Homo sapiens KDM3A (Lysine-specific demethylase 3A) [Q9Y4C1] (entries 1 to 154 of 309)

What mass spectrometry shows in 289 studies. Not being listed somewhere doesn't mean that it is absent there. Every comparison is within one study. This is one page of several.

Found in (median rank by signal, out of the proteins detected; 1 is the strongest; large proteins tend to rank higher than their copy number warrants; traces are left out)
NCI-H929 cells	#930 of 8500 (1 study)
JJN-3 cells	#940 of 8400 (1 study)
D283 Med cells	#1200 of 9600 (1 study)
RC-K8 cells	#1100 of 7800 (1 study)
COR-L24 cells	#1700 of 8500 (1 study)
T-ALL cells	#1600 of 7500 (1 study)
OCI-Ly1 cells	#1700 of 7900 (1 study)
iPSC-derived neuronal cells	#1700 of 7600 (1 study)
KYSE-270 cells	#1900 of 8300 (1 study)
NALM-6 cells	#2100 of 8100 (1 study)
K029A cells	#1900 of 6600 (1 study)
MEL202 R625G-DEG cells	#2200 of 7900 (1 study)
embryoid bodies	#2200 of 7200 (1 study)
lymphoma cell lines	#2600 of 9100 (1 study)
Ewing sarcoma cells	#2400 of 7300 (1 study)
HaCaT cells (Homo sapiens with Human alphaherpesvirus 1)	#2300 of 6600 (1 study)
KBM-7 cells	#2400 of 7500 (1 study)
urothelial cells (Homo sapiens with BK polyomavirus)	#2500 of 7500 (1 study)
embryonic stem cells	#2800 of 9000 (3 studies, 1900 to 3500)
urothelial cells	#2600 of 7500 (1 study)
prostate cancer organoids	#2600 of 7100 (1 study)
MOLT-4 cells	#2300 of 5600 (2 studies, 1600 to 3000)
1321N1 cells	#3200 of 11000 (1 study)
ARPE-19 cells	#2900 of 8300 (1 study)
fibroblasts (Homo sapiens with Human betaherpesvirus 5)	#2700 of 6900 (1 study)
ovarian clear cell carcinoma cells	#2600 of 6100 (1 study)
HT-1080 cells	#3000 of 8500 (2 studies, 1600 to 4500)
glioma stem cells	#3000 of 8500 (2 studies, 2500 to 3600)
MM.1S cells	#2900 of 7600 (2 studies, 1300 to 4500)
AML cells	#2600 of 6200 (2 studies, 2300 to 3000)
SCaBER cells	#2500 of 5400 (1 study)
Caco-2 cells	#2600 of 6000 (2 studies, 2600 to 2700)
Mast97 cells	#3200 of 8700 (1 study)
MAST109 cells	#3300 of 8700 (1 study)
testis	#2600 of 5700 (1 study)
A673 cells	#2800 of 6300 (1 study)
neuroblastoma cells	#2200 of 3800 (1 study)
K562 cells	#3000 of 7200 (10 studies, middle half 2700 to 3800)
CD34+ hematopoietic stem/progenitor cells	#3000 of 7000 (1 study)
OPM-2 cells	#3300 of 8100 (1 study)
MIA PaCa-2 cells	#2900 of 6500 (2 studies, 2900 to 3000)
renal proximal tubular epithelial cells (Homo sapiens with BK polyomavirus)	#3200 of 7500 (1 study)
renal proximal tubular epithelial cells	#3200 of 7500 (1 study)
prostate tumor orthograft (Homo sapiens with Mus musculus)	#2000 of 3100 (1 study)
KCNR cells	#3500 of 8700 (1 study)
SK-MEL-28 cells	#3900 of 11000 (1 study)
Ramos cells	#3100 of 6800 (1 study)
U937 cells	#3000 of 6400 (3 studies, 2000 to 3500)
skeletal muscle fibers	#2100 of 3200 (1 study)
iPSC-derived midbrain progenitor cells	#3100 of 6700 (1 study)
LP-1 cells	#3400 of 8100 (1 study)
2-cell embryo	#3000 of 6100 (1 study)
MD55A3 cells	#3300 of 7700 (1 study)
Kasumi-1 cells	#2600 of 4500 (3 studies, 2400 to 4000)
pluripotent stem cells	#2900 of 5600 (1 study)
OCI-AML2 cells	#2600 of 4400 (1 study)
T cells	#2600 of 4400 (1 study)
fibroblasts (Homo sapiens with human cytomegalovirus)	#3200 of 6600 (1 study)
LS180 cells	#4100 of 11000 (1 study)
PANC-1 cells	#3700 of 8600 (1 study)
BeWo b30 cells	#2500 of 4000 (1 study)
U1 cells (Homo sapiens with Human immunodeficiency virus 1)	#3200 of 6400 (1 study)
PeTa cells	#2400 of 3700 (1 study)
RPMI-8226 cells	#3200 of 6200 (2 studies, 2800 to 3600)
Merkel cell carcinoma xenograft tumor (Homo sapiens with Mus musculus)	#4200 of 11000 (1 study)
HEL92.1.7 cells	#3100 of 5800 (1 study)
HL-60 cells	#3100 of 5600 (2 studies)
HFFF2 cells (Homo sapiens with Human betaherpesvirus 5)	#3400 of 6800 (1 study)
SH-SY5Y cells	#3800 of 8600 (8 studies, middle half 3600 to 4500)
NCI-H1568 cells	#3500 of 7200 (1 study)
HK-2 cells (Homo sapiens with Severe acute respiratory syndrome coronavirus 2)	#2700 of 4300 (1 study)
MelJuSo cells	#3400 of 6700 (1 study)
NB4 cells	#3200 of 6000 (1 study)
MDA-MB-468 cells	#4000 of 8800 (2 studies, 3800 to 4100)
HepAD38 cells	#2800 of 4400 (1 study)
stem cell-derived cerebral organoids	#3200 of 5600 (1 study)
trophectoderm-like cells	#4000 of 8600 (1 study)
BT-549 cells	#3700 of 7200 (2 studies, 3400 to 3900)
cancer cell lines	#3700 of 7300 (1 study)
THP-1 cells	#3400 of 6300 (4 studies, 2800 to 4200)
HFFF-TERT fibroblasts (Homo sapiens with human cytomegalovirus)	#3700 of 7300 (1 study)
OECM-1 cells	#3500 of 6700 (1 study)
A549 cells	#3900 of 8100 (4 studies, 2900 to 6200)
A375 cells	#3800 of 7500 (2 studies, 3100 to 4400)
blastocyst	#3300 of 5800 (1 study)
iPS cells	#3700 of 7100 (2 studies, 2200 to 5200)
HT-29 cells	#4000 of 8300 (2 studies, 2300 to 5600)
HCT116 cells	#3900 of 7800 (7 studies, 3200 to 4500)
VL-17A cells	#3400 of 6100 (1 study)
Huh7 cells	#4100 of 8500 (4 studies, 3200 to 5500)
HepG2 cells	#4000 of 8000 (8 studies, middle half 3100 to 5000)
induced pluripotent stem cells	#3900 of 7700 (10 studies, middle half 3000 to 4200)
U2OS cells	#4000 of 8000 (5 studies, 2300 to 5500)
T47D cells	#3700 of 6900 (1 study)
HFFF-TERT fibroblasts (Homo sapiens with Human betaherpesvirus 5)	#3800 of 7000 (2 studies, 3300 to 4300)
cerebral organoids	#4000 of 7500 (3 studies, 2500 to 4600)
Jurkat cells	#4000 of 7500 (8 studies, middle half 3500 to 4400)
MOLM-13 cells	#4100 of 7600 (2 studies, 3800 to 4300)
lentoid bodies	#4300 of 8700 (1 study)
NCI-H660 cells	#4500 of 9500 (1 study)
HaCaT cells	#4200 of 8100 (2 studies, 2600 to 5800)
naive T cells	#3400 of 5400 (1 study)
SK-MEL-2 cells	#4200 of 8000 (1 study)
TEX cells	#3900 of 6800 (1 study)
tumor	#3700 of 6200 (1 study)
iPSC-derived neural cells	#4300 of 8300 (1 study)
THP-1 macrophages	#4000 of 7100 (1 study)
OV81.2 cells	#4000 of 7200 (1 study)
MCF-7 cells	#4300 of 8000 (6 studies, 2900 to 5800)
LNCaP AI cells	#3900 of 6700 (1 study)
BT-474 cells	#4300 of 8000 (2 studies, 3900 to 4700)
ovarian tumor	#4400 of 8100 (2 studies, 3900 to 4900)
cortical organoids	#3400 of 4900 (1 study)
SEM cells	#4400 of 8100 (1 study)
HAP1 cells	#4200 of 7200 (5 studies, 2000 to 5900)
Huh7 cells (Homo sapiens with SARS coronavirus)	#4000 of 6500 (1 study)
hESC-derived organoids	#4200 of 7200 (1 study)
HMC3 cells	#4500 of 8100 (2 studies, 4000 to 4900)
SK-N-BE(2) cells (Homo sapiens with Human alphaherpesvirus 3)	#3700 of 5600 (1 study)
HEK293T cells	#4400 of 7600 (13 studies, middle half 3500 to 4800)
THP-1 macrophages (Homo sapiens with Vaccinia virus)	#4300 of 7200 (1 study)
MV4-11 cells	#4300 of 7000 (4 studies, 3800 to 4900)
H1299 cells	#4400 of 7500 (2 studies)
NCI-H1975 cells	#4500 of 7900 (1 study)
Flp-In T-REx 293 cells	#4600 of 8300 (1 study)
UT-7 cells	#3900 of 5900 (1 study)
osteoblasts	#4300 of 7100 (1 study)
telencephalic organoids	#4000 of 5900 (1 study)
organotypic epidermis	#4300 of 6700 (1 study)
HEK293 cells	#4400 of 7200 (17 studies, middle half 3700 to 4800)
SUM159PT cells	#4300 of 6800 (2 studies, 4200 to 4400)
osteosarcoma cells	#4400 of 7100 (1 study)
MDA-MB-231 cells	#4800 of 8500 (4 studies, 3900 to 6000)
iPSC-derived cardiomyocytes	#4100 of 6200 (3 studies, 3900 to 4300)
fibroblasts	#4300 of 6800 (1 study)
KG-1 cells	#4100 of 6000 (1 study)
giant cell tumor of bone cells	#4400 of 7000 (1 study)
SET-2 cells	#4100 of 5900 (1 study)
SK-MEL-147 cells	#4700 of 8000 (1 study)
colorectal cancer organoids	#4300 of 6400 (1 study)
Flp-In 293 cells	#4600 of 7700 (1 study)
NCI-H2030 cells	#4700 of 7900 (1 study)
BLM cells	#4700 of 7700 (1 study)
SNU-C5 cells (Homo sapiens with Escherichia coli)	#5100 of 9100 (1 study)
neural progenitor cells	#4400 of 6700 (2 studies, 3700 to 5100)
KG-1a cells	#4200 of 6000 (1 study)
PLB-985 cells	#4100 of 5900 (1 study)
iPSC-derived cardiac cells	#4400 of 6800 (1 study)
HUVEC	#4800 of 7900 (2 studies, 3700 to 5900)
LM2 cells	#4600 of 7400 (1 study)
bone marrow mesenchymal stem cells	#4600 of 7100 (1 study)
SNU-C5 cells	#4900 of 8000 (1 study)
placenta barrier model	#4600 of 7200 (1 study)
intestinal organoid monolayers (Homo sapiens with microbial community)	#4400 of 6300 (1 study)